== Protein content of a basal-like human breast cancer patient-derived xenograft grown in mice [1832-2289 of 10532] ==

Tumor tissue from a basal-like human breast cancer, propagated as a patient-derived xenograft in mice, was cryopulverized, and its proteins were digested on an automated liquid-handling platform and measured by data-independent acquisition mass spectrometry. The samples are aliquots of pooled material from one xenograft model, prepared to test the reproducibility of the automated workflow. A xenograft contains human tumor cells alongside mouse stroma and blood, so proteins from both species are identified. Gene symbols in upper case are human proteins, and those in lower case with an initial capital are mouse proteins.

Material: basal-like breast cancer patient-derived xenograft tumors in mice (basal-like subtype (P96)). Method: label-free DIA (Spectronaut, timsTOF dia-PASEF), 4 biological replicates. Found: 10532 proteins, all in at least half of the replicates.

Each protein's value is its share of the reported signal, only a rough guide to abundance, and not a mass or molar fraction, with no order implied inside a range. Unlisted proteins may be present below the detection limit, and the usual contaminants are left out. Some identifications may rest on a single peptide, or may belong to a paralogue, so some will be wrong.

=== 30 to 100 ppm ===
gene	protein	matched_species
AASDHPPT	L-aminoadipate-semialdehyde dehydrogenase-phosphopantetheinyl transferase	Homo sapiens
ABCF3	ATP-binding cassette sub-family F member 3	Homo sapiens
ABHD10	Palmitoyl-protein thioesterase ABHD10, mitochondrial	Homo sapiens
ABI1	Abl interactor 1	Homo sapiens
Abracl	Costars family protein ABRACL	Mus musculus
ACAD8	Isobutyryl-CoA dehydrogenase, mitochondrial	Homo sapiens
ACAD9	Complex I assembly factor ACAD9, mitochondrial	Homo sapiens
ACSL1	Long-chain-fatty-acid--CoA ligase 1	Homo sapiens
Acsl5	Long-chain-fatty-acid--CoA ligase 5	Mus musculus
Actn1	Alpha-actinin-1	Mus musculus
ADI1	Acireductone dioxygenase	Homo sapiens
ADNP	Activity-dependent neuroprotector homeobox protein	Homo sapiens
Afm	Afamin	Mus musculus
AGPAT5	1-acyl-sn-glycerol-3-phosphate acyltransferase epsilon	Homo sapiens
AHCTF1	Protein ELYS	Homo sapiens
AKAP8L	A-kinase anchor protein 8-like	Homo sapiens
ALDH16A1	Aldehyde dehydrogenase family 16 member A1	Homo sapiens
ALDH18A1	Delta-1-pyrroline-5-carboxylate synthase	Homo sapiens
Aldh1b1	Aldehyde dehydrogenase X, mitochondrial	Mus musculus
ALDH4A1	Delta-1-pyrroline-5-carboxylate dehydrogenase, mitochondrial	Homo sapiens
ALG1	Chitobiosyldiphosphodolichol beta-mannosyltransferase	Homo sapiens
Alg5	Dolichyl-phosphate beta-glucosyltransferase	Mus musculus
ANO10	Anoctamin-10	Homo sapiens
AP3D1	AP-3 complex subunit delta-1	Homo sapiens
APIP	Methylthioribulose-1-phosphate dehydratase	Homo sapiens
APOO	MICOS complex subunit MIC26	Homo sapiens
Arf4	ADP-ribosylation factor 4	Mus musculus
Arg1	Arginase-1	Mus musculus
ARHGAP17	Rho GTPase-activating protein 17	Homo sapiens
ARHGEF1	Rho guanine nucleotide exchange factor 1	Homo sapiens
ARL2	ADP-ribosylation factor-like protein 2	Homo sapiens
Arpc1a	Actin-related protein 2/3 complex subunit 1A	Mus musculus
ARPC1A	Actin-related protein 2/3 complex subunit 1A	Homo sapiens
ARPP19	cAMP-regulated phosphoprotein 19	Homo sapiens
Asah1	Acid ceramidase	Mus musculus
ASH2L	Set1/Ash2 histone methyltransferase complex subunit ASH2	Homo sapiens
ASL	Argininosuccinate lyase	Homo sapiens
ASPH	Aspartyl/asparaginyl beta-hydroxylase	Homo sapiens
Atox1	Copper transport protein ATOX1	Mus musculus
ATP6V1D	V-type proton ATPase subunit D	Homo sapiens
AUP1	Lipid droplet-regulating VLDL assembly factor AUP1	Homo sapiens
BABAM1	BRISC and BRCA1-A complex member 1	Homo sapiens
BAG5	BAG family molecular chaperone regulator 5	Homo sapiens
BDH2	Dehydrogenase/reductase SDR family member 6	Homo sapiens
Blvrb	Flavin reductase (NADPH)	Mus musculus
BRD4	Bromodomain-containing protein 4	Homo sapiens
BRK1	Protein BRICK1	Homo sapiens
BYSL	Bystin	Homo sapiens
C12orf57	Protein C10	Homo sapiens
C1qa	Complement C1q subcomponent subunit A	Mus musculus
C4A	Complement C4-A	Homo sapiens
CA2	Carbonic anhydrase 2	Homo sapiens
Calu	Calumenin	Mus musculus
Capn2	Calpain-2 catalytic subunit	Mus musculus
Casq1	Calsequestrin-1	Mus musculus
CBX5	Chromobox protein homolog 5	Homo sapiens
CCDC6	Coiled-coil domain-containing protein 6	Homo sapiens
Cct6a	T-complex protein 1 subunit zeta	Mus musculus
CDC42BPG	Serine/threonine-protein kinase MRCK gamma	Homo sapiens
CDK1	Cyclin-dependent kinase 1	Homo sapiens
CDK11B	Cyclin-dependent kinase 11B	Homo sapiens
CDK4	Cyclin-dependent kinase 4	Homo sapiens
CDK5	Cyclin-dependent kinase 5	Homo sapiens
CDV3	Protein CDV3 homolog	Homo sapiens
CEBPZ	CCAAT/enhancer-binding protein zeta	Homo sapiens
CEPT1	Choline/ethanolaminephosphotransferase 1	Homo sapiens
CFAP20	Cilia- and flagella-associated protein 20	Homo sapiens
CHAMP1	Chromosome alignment-maintaining phosphoprotein 1	Homo sapiens
CHID1	Chitinase domain-containing protein 1	Homo sapiens
CHP1	Calcineurin B homologous protein 1	Homo sapiens
Ckap4	Cytoskeleton-associated protein 4	Mus musculus
Ckb	Creatine kinase B-type	Mus musculus
CLASP1	CLIP-associating protein 1	Homo sapiens
CLNS1A	Methylosome subunit pICln	Homo sapiens
CLPX	ATP-dependent clpX-like chaperone, mitochondrial	Homo sapiens
CLTB	Clathrin light chain B	Homo sapiens
CNP	2',3'-cyclic-nucleotide 3'-phosphodiesterase	Homo sapiens
COQ9	Ubiquinone biosynthesis protein COQ9, mitochondrial	Homo sapiens
CORO7	Coronin-7	Homo sapiens
CPSF4	Cleavage and polyadenylation specificity factor subunit 4	Homo sapiens
CPT2	Carnitine O-palmitoyltransferase 2, mitochondrial	Homo sapiens
Crat	Carnitine O-acetyltransferase	Mus musculus
CSNK2A2	Casein kinase II subunit alpha'	Homo sapiens
CSTF1	Cleavage stimulation factor subunit 1	Homo sapiens
CYP51A1	Lanosterol 14-alpha demethylase	Homo sapiens
Dab2	Disabled homolog 2	Mus musculus
Dbi	Acyl-CoA-binding protein	Mus musculus
DCK	Deoxycytidine kinase	Homo sapiens
DCTN3	Dynactin subunit 3	Homo sapiens
DCUN1D5	DCN1-like protein 5	Homo sapiens
DCXR	L-xylulose reductase	Homo sapiens
DDI2	Protein DDI1 homolog 2	Homo sapiens
DDRGK1	DDRGK domain-containing protein 1	Homo sapiens
DDX19B	ATP-dependent RNA helicase DDX19B	Homo sapiens
DDX23	Probable ATP-dependent RNA helicase DDX23	Homo sapiens
DDX56	Probable ATP-dependent RNA helicase DDX56	Homo sapiens
DEGS1	Sphingolipid delta(4)-desaturase DES1	Homo sapiens
DHX30	ATP-dependent RNA helicase DHX30	Homo sapiens
DIABLO	Diablo IAP-binding mitochondrial protein	Homo sapiens
DIAPH1	Protein diaphanous homolog 1	Homo sapiens
DLGAP4	Disks large-associated protein 4	Homo sapiens
Dnajc8	DnaJ homolog subfamily C member 8	Mus musculus
DNASE2	Deoxyribonuclease-2-alpha	Homo sapiens
DNLZ	DNL-type zinc finger protein	Homo sapiens
DPP7	Dipeptidyl peptidase 2	Homo sapiens
Dpysl2	Dihydropyrimidinase-related protein 2	Mus musculus
DTYMK	Thymidylate kinase	Homo sapiens
DUSP12	Dual specificity protein phosphatase 12	Homo sapiens
DYSF	Dysferlin	Homo sapiens
EBP	3-beta-hydroxysteroid-Delta(8),Delta(7)-isomerase	Homo sapiens
Eef1g	Elongation factor 1-gamma	Mus musculus
Ehd2	EH domain-containing protein 2	Mus musculus
EHD4	EH domain-containing protein 4	Homo sapiens
EI24	Etoposide-induced protein 2.4 homolog	Homo sapiens
EIF2B2	Translation initiation factor eIF2B subunit beta	Homo sapiens
EIF2B5	Translation initiation factor eIF2B subunit epsilon	Homo sapiens
ELAPOR1	Endosome/lysosome-associated apoptosis and autophagy regulator 1	Homo sapiens
EMC1	ER membrane protein complex subunit 1	Homo sapiens
Eno3	Beta-enolase	Mus musculus
ENTPD2	Ectonucleoside triphosphate diphosphohydrolase 2	Homo sapiens
Epb41l2	Band 4.1-like protein 2	Mus musculus
EPS15L1	Epidermal growth factor receptor substrate 15-like 1	Homo sapiens
ERLEC1	Endoplasmic reticulum lectin 1	Homo sapiens
EXOSC10	Exosome complex component 10	Homo sapiens
EXOSC2	Exosome complex component RRP4	Homo sapiens
EXOSC4	Exosome complex component RRP41	Homo sapiens
EXOSC6	Exosome complex component MTR3	Homo sapiens
FAHD1	Oxaloacetate tautomerase FAHD1, mitochondrial	Homo sapiens
FAHD2A	Oxaloacetate tautomerase FAHD2A, mitochondrial	Homo sapiens
FAM162A	Protein FAM162A	Homo sapiens
FAM227A	Protein FAM227A	Homo sapiens
FAM83H	Protein FAM83H	Homo sapiens
FAM98B	Protein FAM98B	Homo sapiens
Fhl1	Four and a half LIM domains protein 1	Mus musculus
FLOT1	Flotillin-1	Homo sapiens
FLYWCH2	FLYWCH family member 2	Homo sapiens
FMR1	Fragile X messenger ribonucleoprotein 1	Homo sapiens
FNBP1L	Formin-binding protein 1-like	Homo sapiens
FOXK1	Forkhead box protein K1	Homo sapiens
GALM	Galactose mutarotase	Homo sapiens
Gars1	Glycine--tRNA ligase	Mus musculus
GCDH	Glutaryl-CoA dehydrogenase, mitochondrial	Homo sapiens
Gcn1	Stalled ribosome sensor GCN1	Mus musculus
GGPS1	Geranylgeranyl pyrophosphate synthase	Homo sapiens
GID8	Glucose-induced degradation protein 8 homolog	Homo sapiens
GIPC1	PDZ domain-containing protein GIPC1	Homo sapiens
GLA	Alpha-galactosidase A	Homo sapiens
GLB1	Beta-galactosidase	Homo sapiens
GLYATL2	Glycine N-acyltransferase-like protein 2	Homo sapiens
GLYR1	Cytokine-like nuclear factor N-PAC	Homo sapiens
GOLGA2	Golgin subfamily A member 2	Homo sapiens
GRHPR	Glyoxylate reductase/hydroxypyruvate reductase	Homo sapiens
GSPT1	Eukaryotic peptide chain release factor GTP-binding subunit ERF3A	Homo sapiens
GSR	Glutathione reductase, mitochondrial	Homo sapiens
GSTZ1	Maleylacetoacetate isomerase	Homo sapiens
GTF3C4	General transcription factor 3C polypeptide 4	Homo sapiens
GTPBP4	GTP-binding protein 4	Homo sapiens
Hadh	Hydroxyacyl-coenzyme A dehydrogenase, mitochondrial	Mus musculus
HAT1	Histone acetyltransferase type B catalytic subunit	Homo sapiens
HBD	Hemoglobin subunit delta	Homo sapiens
Hdhd2	Haloacid dehalogenase-like hydrolase domain-containing protein 2	Mus musculus
HDHD5	Haloacid dehalogenase-like hydrolase domain-containing 5	Homo sapiens
HGS	Hepatocyte growth factor-regulated tyrosine kinase substrate	Homo sapiens
HINT2	Adenosine 5'-monophosphoramidase HINT2	Homo sapiens
HS1BP3	HCLS1-binding protein 3	Homo sapiens
HSBP1	Heat shock factor-binding protein 1	Homo sapiens
HTATIP2	Protein HTATIP2	Homo sapiens
Htra2	Serine protease HTRA2, mitochondrial	Mus musculus
IK	Protein Red	Homo sapiens
Inpp5d	Phosphatidylinositol 3,4,5-trisphosphate 5-phosphatase 1	Mus musculus
Iqgap1	Ras GTPase-activating-like protein IQGAP1	Mus musculus
IRF2BP2	Interferon regulatory factor 2-binding protein 2	Homo sapiens
IRGQ	Immunity-related GTPase family Q protein	Homo sapiens
ISOC2	Isochorismatase domain-containing protein 2	Homo sapiens
IST1	IST1 homolog	Homo sapiens
ISYNA1	Inositol-3-phosphate synthase 1	Homo sapiens
ITGA2	Integrin alpha-2	Homo sapiens
IWS1	Protein IWS1 homolog	Homo sapiens
KCTD12	BTB/POZ domain-containing protein KCTD12	Homo sapiens
KDM3B	Lysine-specific demethylase 3B	Homo sapiens
KIF1C	Kinesin-like protein KIF1C	Homo sapiens
KLC1	Kinesin light chain 1	Homo sapiens
LAMC1	Laminin subunit gamma-1	Homo sapiens
LAMTOR2	Ragulator complex protein LAMTOR2	Homo sapiens
LAMTOR5	Ragulator complex protein LAMTOR5	Homo sapiens
LANCL2	LanC-like protein 2	Homo sapiens
LARP1	La-related protein 1	Homo sapiens
LARP4B	La-related protein 4B	Homo sapiens
LCLAT1	Lysocardiolipin acyltransferase 1	Homo sapiens
LCMT1	Leucine carboxyl methyltransferase 1	Homo sapiens
LDLR	Low-density lipoprotein receptor	Homo sapiens
LETM1	Mitochondrial proton/calcium exchanger protein	Homo sapiens
LGALSL	Galectin-related protein	Homo sapiens
LMAN1	Protein ERGIC-53	Homo sapiens
LPP	Lipoma-preferred partner	Homo sapiens
MACF1	Microtubule-actin cross-linking factor 1, isoforms 1/2/3/4/5	Homo sapiens
Man2c1	Alpha-mannosidase 2C1	Mus musculus
MAP1S	Microtubule-associated protein 1S	Homo sapiens
MAP2K6	Dual specificity mitogen-activated protein kinase kinase 6	Homo sapiens
Map4	Microtubule-associated protein 4	Mus musculus
MAP4K4	Mitogen-activated protein kinase kinase kinase kinase 4	Homo sapiens
MAP7	Ensconsin	Homo sapiens
MAPK13	Mitogen-activated protein kinase 13	Homo sapiens
MAPKAPK2	MAP kinase-activated protein kinase 2	Homo sapiens
MCCC2	Methylcrotonoyl-CoA carboxylase beta chain, mitochondrial	Homo sapiens
MDC1	Mediator of DNA damage checkpoint protein 1	Homo sapiens
MESD	LRP chaperone MESD	Homo sapiens
METTL14	N(6)-adenosine-methyltransferase non-catalytic subunit METTL14	Homo sapiens
METTL26	Methyltransferase-like 26	Homo sapiens
MFN2	Mitofusin-2	Homo sapiens
MMAB	Corrinoid adenosyltransferase MMAB	Homo sapiens
MMTAG2	Multiple myeloma tumor-associated protein 2	Homo sapiens
MOV10	Helicase MOV-10	Homo sapiens
MRPL11	Large ribosomal subunit protein uL11m	Homo sapiens
MRPL13	Large ribosomal subunit protein uL13m	Homo sapiens
MRPL16	Large ribosomal subunit protein uL16m	Homo sapiens
MRPL21	Large ribosomal subunit protein bL21m	Homo sapiens
MRPL22	Large ribosomal subunit protein uL22m	Homo sapiens
MRPL23	Large ribosomal subunit protein uL23m	Homo sapiens
MRPL37	Large ribosomal subunit protein mL37	Homo sapiens
MRPL44	Large ribosomal subunit protein mL44	Homo sapiens
MRPL46	Large ribosomal subunit protein mL46	Homo sapiens
MRPL50	Large ribosomal subunit protein mL50	Homo sapiens
MRPL53	Large ribosomal subunit protein mL53	Homo sapiens
MRPL58	Large ribosomal subunit protein mL62	Homo sapiens
MRPS17	Small ribosomal subunit protein uS17m	Homo sapiens
MRPS18B	Small ribosomal subunit protein mS40	Homo sapiens
MRPS27	Small ribosomal subunit protein mS27	Homo sapiens
MRPS28	Small ribosomal subunit protein bS1m	Homo sapiens
MRRF	Ribosome-recycling factor, mitochondrial	Homo sapiens
MSI2	RNA-binding protein Musashi homolog 2	Homo sapiens
MSN	Moesin	Homo sapiens
MT-ATP6	ATP synthase F(0) complex subunit a	Homo sapiens
Mtdh	Protein LYRIC	Mus musculus
MTMR12	Myotubularin-related protein 12	Homo sapiens
MVD	Diphosphomevalonate decarboxylase	Homo sapiens
MX1	Interferon-induced GTP-binding protein Mx1	Homo sapiens
NBN	Nibrin	Homo sapiens
NCBP1	Nuclear cap-binding protein subunit 1	Homo sapiens
Ncl	Nucleolin	Mus musculus
NCLN	BOS complex subunit NCLN	Homo sapiens
NCOA5	Nuclear receptor coactivator 5	Homo sapiens
NDUFA11	NADH dehydrogenase [ubiquinone] 1 alpha subcomplex subunit 11	Homo sapiens
NDUFA2	NADH dehydrogenase [ubiquinone] 1 alpha subcomplex subunit 2	Homo sapiens
NDUFA7	NADH dehydrogenase [ubiquinone] 1 alpha subcomplex subunit 7	Homo sapiens
NDUFA8	NADH dehydrogenase [ubiquinone] 1 alpha subcomplex subunit 8	Homo sapiens
NDUFB5	NADH dehydrogenase [ubiquinone] 1 beta subcomplex subunit 5, mitochondrial	Homo sapiens
NDUFB8	NADH dehydrogenase [ubiquinone] 1 beta subcomplex subunit 8, mitochondrial	Homo sapiens
NDUFB9	NADH dehydrogenase [ubiquinone] 1 beta subcomplex subunit 9	Homo sapiens
NELFB	Negative elongation factor B	Homo sapiens
NENF	Neudesin	Homo sapiens
NES	Nestin	Homo sapiens
NFKB1	Nuclear factor NF-kappa-B p105 subunit	Homo sapiens
NFS1	Cysteine desulfurase	Homo sapiens
NFU1	NFU1 iron-sulfur cluster scaffold homolog, mitochondrial	Homo sapiens
NHERF2	Na(+)/H(+) exchange regulatory cofactor NHE-RF2	Homo sapiens
NHLRC2	NHL repeat-containing protein 2	Homo sapiens
NIPSNAP3A	Protein NipSnap homolog 3A	Homo sapiens
NIT1	Deaminated glutathione amidase	Homo sapiens
Nme1	Nucleoside diphosphate kinase A	Mus musculus
NMNAT1	Nicotinamide/nicotinic acid mononucleotide adenylyltransferase 1	Homo sapiens
NOLC1	Nucleolar and coiled-body phosphoprotein 1	Homo sapiens
NOP9	Nucleolar protein 9	Homo sapiens
NPLOC4	Nuclear protein localization protein 4 homolog	Homo sapiens
NRDC	Nardilysin	Homo sapiens
NTMT1	N-terminal Xaa-Pro-Lys N-methyltransferase 1	Homo sapiens
Nucb2	Nucleobindin-2	Mus musculus
NUCB2	Nucleobindin-2	Homo sapiens
NUCKS1	Nuclear ubiquitous casein and cyclin-dependent kinase substrate 1	Homo sapiens
NUDCD3	NudC domain-containing protein 3	Homo sapiens
NUP160	Nuclear pore complex protein Nup160	Homo sapiens
NUP188	Nucleoporin NUP188	Homo sapiens
Nup35	Nucleoporin NUP35	Mus musculus
NUP35	Nucleoporin NUP35	Homo sapiens
NUP43	Nucleoporin Nup43	Homo sapiens
NUP50	Nuclear pore complex protein Nup50	Homo sapiens
NUP88	Nuclear pore complex protein Nup88	Homo sapiens
OGT	UDP-N-acetylglucosamine--peptide N-acetylglucosaminyltransferase 110 kDa subunit	Homo sapiens
OPA1	Dynamin-like GTPase OPA1, mitochondrial	Homo sapiens
OSBP	Oxysterol-binding protein 1	Homo sapiens
P3H1	Prolyl 3-hydroxylase 1	Homo sapiens
P4HA1	Prolyl 4-hydroxylase subunit alpha-1	Homo sapiens
PAXX	Protein PAXX	Homo sapiens
PBK	Lymphokine-activated killer T-cell-originated protein kinase	Homo sapiens
PBXIP1	Pre-B-cell leukemia transcription factor-interacting protein 1	Homo sapiens
PC	Pyruvate carboxylase, mitochondrial	Homo sapiens
PCBD1	Pterin-4-alpha-carbinolamine dehydratase	Homo sapiens
PDCD5	Programmed cell death protein 5	Homo sapiens
PDIA5	Protein disulfide-isomerase A5	Homo sapiens
PDLIM3	PDZ and LIM domain protein 3	Homo sapiens
PDS5A	Sister chromatid cohesion protein PDS5 homolog A	Homo sapiens
PEF1	Peflin	Homo sapiens
PFDN1	Prefoldin subunit 1	Homo sapiens
PFDN4	Prefoldin subunit 4	Homo sapiens
PFKM	ATP-dependent 6-phosphofructokinase, muscle type	Homo sapiens
PGAM5	Serine/threonine-protein phosphatase PGAM5, mitochondrial	Homo sapiens
PGM2	Phosphopentomutase	Homo sapiens
PIP4K2C	Phosphatidylinositol 5-phosphate 4-kinase type-2 gamma	Homo sapiens
PITHD1	PITH domain-containing protein 1	Homo sapiens
Pitpnb	Phosphatidylinositol transfer protein beta isoform	Mus musculus
PLBD2	Putative phospholipase B-like 2	Homo sapiens
PLCB3	1-phosphatidylinositol 4,5-bisphosphate phosphodiesterase beta-3	Homo sapiens
PLOD1	Procollagen-lysine,2-oxoglutarate 5-dioxygenase 1	Homo sapiens
Plod1	Procollagen-lysine,2-oxoglutarate 5-dioxygenase 1	Mus musculus
Plod3	Multifunctional procollagen lysine hydroxylase and glycosyltransferase LH3	Mus musculus
PLRG1	Pleiotropic regulator 1	Homo sapiens
Pnp	Purine nucleoside phosphorylase	Mus musculus
PODXL	Podocalyxin	Homo sapiens
POGZ	Pogo transposable element with ZNF domain	Homo sapiens
POLD1	DNA polymerase delta catalytic subunit	Homo sapiens
POLDIP2	Polymerase delta-interacting protein 2	Homo sapiens
POLDIP3	Polymerase delta-interacting protein 3	Homo sapiens
POLR1A	DNA-directed RNA polymerase I subunit RPA1	Homo sapiens
POLR2A	DNA-directed RNA polymerase II subunit RPB1	Homo sapiens
Ppa2	Inorganic pyrophosphatase 2, mitochondrial	Mus musculus
PPFIBP2	Liprin-beta-2	Homo sapiens
PPIF	Peptidyl-prolyl cis-trans isomerase F, mitochondrial	Homo sapiens
PPOX	Protoporphyrinogen oxidase	Homo sapiens
PPP1R10	Serine/threonine-protein phosphatase 1 regulatory subunit 10	Homo sapiens
PPP5C	Serine/threonine-protein phosphatase 5	Homo sapiens
PREB	Guanine nucleotide-exchange factor SEC12	Homo sapiens
PRKAR2A	cAMP-dependent protein kinase type II-alpha regulatory subunit	Homo sapiens
Prkar2b	cAMP-dependent protein kinase type II-beta regulatory subunit	Mus musculus
PRPF3	U4/U6 small nuclear ribonucleoprotein Prp3	Homo sapiens
PRRC2A	Protein PRRC2A	Homo sapiens
PRUNE1	Exopolyphosphatase PRUNE1	Homo sapiens
PSMA3	Proteasome subunit alpha type-3	Homo sapiens
PSME4	Proteasome activator complex subunit 4	Homo sapiens
Psmg2	Proteasome assembly chaperone 2	Mus musculus
PSMG3	Proteasome assembly chaperone 3	Homo sapiens
PTCD3	Small ribosomal subunit protein mS39	Homo sapiens
PTGES2	Prostaglandin E synthase 2	Homo sapiens
PTK2	Focal adhesion kinase 1	Homo sapiens
PTPRF	Receptor-type tyrosine-protein phosphatase F	Homo sapiens
PUS1	Pseudouridylate synthase 1 homolog	Homo sapiens
PUS7	Pseudouridylate synthase 7 homolog	Homo sapiens
PYM1	Partner of Y14 and mago	Homo sapiens
QDPR	Dihydropteridine reductase	Homo sapiens
RAB3GAP2	Rab3 GTPase-activating protein non-catalytic subunit	Homo sapiens
RABL6	Rab-like protein 6	Homo sapiens
Rad23a	UV excision repair protein RAD23 homolog A	Mus musculus
RALBP1	RalA-binding protein 1	Homo sapiens
RBM10	RNA-binding protein 10	Homo sapiens
RBM12B	RNA-binding protein 12B	Homo sapiens
RBM42	RNA-binding protein 42	Homo sapiens
RCN3	Reticulocalbin-3	Homo sapiens
RDH13	Retinol dehydrogenase 13	Homo sapiens
RFC4	Replication factor C subunit 4	Homo sapiens
RGS10	Regulator of G-protein signaling 10	Homo sapiens
RHOT2	Mitochondrial Rho GTPase 2	Homo sapiens
RMDN3	Regulator of microtubule dynamics protein 3	Homo sapiens
RNF20	E3 ubiquitin-protein ligase BRE1A	Homo sapiens
RPL14	Large ribosomal subunit protein eL14	Homo sapiens
RPP30	Ribonuclease P protein subunit p30	Homo sapiens
RPS6KA1	Ribosomal protein S6 kinase alpha-1	Homo sapiens
RPS6KA2	Ribosomal protein S6 kinase alpha-2	Homo sapiens
Rrbp1	Ribosome-binding protein 1	Mus musculus
RRM2	Ribonucleoside-diphosphate reductase subunit M2	Homo sapiens
RRP12	RRP12-like protein	Homo sapiens
RTN3	Reticulon-3	Homo sapiens
S100P	Protein S100-P	Homo sapiens
Sacm1l	Phosphatidylinositol-3-phosphatase SAC1	Mus musculus
Safb	Scaffold attachment factor B1	Mus musculus
SCRN2	Secernin-2	Homo sapiens
SDHAF2	Succinate dehydrogenase assembly factor 2, mitochondrial	Homo sapiens
SEC16A	Protein transport protein Sec16A	Homo sapiens
SEH1L	Nucleoporin SEH1	Homo sapiens
Serpina6	Corticosteroid-binding globulin	Mus musculus
Serpinf1	Pigment epithelium-derived factor	Mus musculus
SF3B5	Splicing factor 3B subunit 5	Homo sapiens
SGPL1	Sphingosine-1-phosphate lyase 1	Homo sapiens
SKIC2	Superkiller complex protein 2	Homo sapiens
Skic8	Superkiller complex protein 8	Mus musculus
SKIC8	Superkiller complex protein 8	Homo sapiens
SLC25A10	Mitochondrial dicarboxylate carrier	Homo sapiens
SLC25A12	Electrogenic aspartate/glutamate antiporter SLC25A12, mitochondrial	Homo sapiens
Slc25a4	ADP/ATP translocase 1	Mus musculus
Slc4a1	Band 3 anion transport protein	Mus musculus
SLMAP	Sarcolemmal membrane-associated protein	Homo sapiens
SLTM	SAFB-like transcription modulator	Homo sapiens
SMARCA4	SWI/SNF-related matrix-associated actin-dependent regulator of chromatin subfamily A member 4	Homo sapiens
SMARCD2	SWI/SNF-related matrix-associated actin-dependent regulator of chromatin subfamily D member 2	Homo sapiens
SMARCE1	SWI/SNF-related matrix-associated actin-dependent regulator of chromatin subfamily E member 1	Homo sapiens
SMC1A	Structural maintenance of chromosomes protein 1A	Homo sapiens
SNRPA	U1 small nuclear ribonucleoprotein A	Homo sapiens
SNRPB2	U2 small nuclear ribonucleoprotein B''	Homo sapiens
Snx5	Sorting nexin-5	Mus musculus
SORT1	Sortilin	Homo sapiens
SOS1	Son of sevenless homolog 1	Homo sapiens
Sparc	SPARC	Mus musculus
Sptb	Spectrin beta chain, erythrocytic	Mus musculus
SRPK1	SRSF protein kinase 1	Homo sapiens
Srrm1	Serine/arginine repetitive matrix protein 1	Mus musculus
SSH3	Protein phosphatase Slingshot homolog 3	Homo sapiens
STAC2	SH3 and cysteine-rich domain-containing protein 2	Homo sapiens
STAT1	Signal transducer and activator of transcription 1-alpha/beta	Homo sapiens
STK26	Serine/threonine-protein kinase 26	Homo sapiens
STRN	Striatin	Homo sapiens
STX5	Syntaxin-5	Homo sapiens
STX6	Syntaxin-6	Homo sapiens
STX7	Syntaxin-7	Homo sapiens
STXBP3	Syntaxin-binding protein 3	Homo sapiens
Sucla2	Succinate--CoA ligase [ADP-forming] subunit beta, mitochondrial	Mus musculus
SUPT5H	Transcription elongation factor SPT5	Homo sapiens
SWAP70	Switch-associated protein 70	Homo sapiens
SYMPK	Symplekin	Homo sapiens
TATDN1	Deoxyribonuclease TATDN1	Homo sapiens
TBC1D24	TBC1 domain family member 24	Homo sapiens
TBCE	Tubulin-specific chaperone E	Homo sapiens
TBL3	Transducin beta-like protein 3	Homo sapiens
TFAP2B	Transcription factor AP-2-beta	Homo sapiens
TFB2M	Dimethyladenosine transferase 2, mitochondrial	Homo sapiens
TFCP2	Alpha-globin transcription factor CP2	Homo sapiens
TFCP2L1	Transcription factor CP2-like protein 1	Homo sapiens
Tgm2	Protein-glutamine gamma-glutamyltransferase 2	Mus musculus
Thbs2	Thrombospondin-2	Mus musculus
Thy1	Thy-1 membrane glycoprotein	Mus musculus
Tial1	Nucleolysin TIAR	Mus musculus
TIFA	TRAF-interacting protein with FHA domain-containing protein A	Homo sapiens
TKFC	Triokinase/FMN cyclase	Homo sapiens
TLN2	Talin-2	Homo sapiens
TOP2B	DNA topoisomerase 2-beta	Homo sapiens
TOR1AIP1	Torsin-1A-interacting protein 1	Homo sapiens
TP53RK	EKC/KEOPS complex subunit TP53RK	Homo sapiens
Tppp3	Tubulin polymerization-promoting protein family member 3	Mus musculus
TRAPPC3	Trafficking protein particle complex subunit 3	Homo sapiens
TRIP12	E3 ubiquitin-protein ligase TRIP12	Homo sapiens
TRMT5	tRNA (guanine(37)-N(1))-methyltransferase	Homo sapiens
TRMT6	tRNA (adenine(58)-N(1))-methyltransferase non-catalytic subunit TRM6	Homo sapiens
TRMT61A	tRNA (adenine(58)-N(1))-methyltransferase catalytic subunit TRMT61A	Homo sapiens
TRPS1	Zinc finger transcription factor Trps1	Homo sapiens
TST	Thiosulfate sulfurtransferase	Homo sapiens
TTPAL	Alpha-tocopherol transfer protein-like	Homo sapiens
TUBG1	Tubulin gamma-1 chain	Homo sapiens
Txn	Thioredoxin	Mus musculus
TYMP	Thymidine phosphorylase	Homo sapiens
UAP1L1	UDP-N-acetylhexosamine pyrophosphorylase-like protein 1	Homo sapiens
UBL4A	Ubiquitin-like protein 4A	Homo sapiens
UBLCP1	Ubiquitin-like domain-containing CTD phosphatase 1	Homo sapiens
UBP1	Upstream-binding protein 1	Homo sapiens
UBTF	Nucleolar transcription factor 1	Homo sapiens
UBXN7	UBX domain-containing protein 7	Homo sapiens
UNC45A	Protein unc-45 homolog A	Homo sapiens
UQCC2	Ubiquinol-cytochrome c reductase complex assembly factor 2	Homo sapiens
UROD	Uroporphyrinogen decarboxylase	Homo sapiens
USP39	Ubiquitin carboxyl-terminal hydrolase 39	Homo sapiens
USP47	Ubiquitin carboxyl-terminal hydrolase 47	Homo sapiens
UTP15	U3 small nucleolar RNA-associated protein 15 homolog	Homo sapiens
VPS13A	Intermembrane lipid transfer protein VPS13A	Homo sapiens
Vwa5a	von Willebrand factor A domain-containing protein 5A	Mus musculus
VWA8	von Willebrand factor A domain-containing protein 8	Homo sapiens
WDR3	WD repeat-containing protein 3	Homo sapiens
WDR70	WD repeat-containing protein 70	Homo sapiens
YAP1	Transcriptional coactivator YAP1	Homo sapiens
YARS2	Tyrosine--tRNA ligase, mitochondrial	Homo sapiens
Ywhaz	14-3-3 protein zeta/delta	Mus musculus
ZC3H15	Zinc finger CCCH domain-containing protein 15	Homo sapiens
ZNF326	DBIRD complex subunit ZNF326	Homo sapiens